**LP06106p (Dmel\CG1850) in Drosophila melanogaster**

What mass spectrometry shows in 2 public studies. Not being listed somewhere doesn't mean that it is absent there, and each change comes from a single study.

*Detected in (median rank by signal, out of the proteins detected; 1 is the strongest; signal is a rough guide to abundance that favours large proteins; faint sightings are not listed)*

- flight muscle  no. 1100 of 2200 (1 study)

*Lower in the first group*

- salm knockdown vs wild type [indirect flight muscles of adult Drosophila melanogaster]: 1.7× (n=2)

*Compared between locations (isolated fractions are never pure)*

- jump muscle vs flight muscle [Drosophila melanogaster]: 1.7× lower (n=2)